# TG 16:0_16:0_20:0

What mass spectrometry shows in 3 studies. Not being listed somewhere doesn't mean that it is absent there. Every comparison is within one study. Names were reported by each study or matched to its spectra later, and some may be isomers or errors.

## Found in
blood plasma (Homo sapiens) [1 study]
blood serum (Rattus norvegicus) [1 study]
blood plasma (Rattus norvegicus) [1 study]
gastrocnemius muscle (Rattus norvegicus) [1 study]
kidney (Rattus norvegicus) [1 study]
lung (Rattus norvegicus) [1 study]
liver (Rattus norvegicus) [1 study]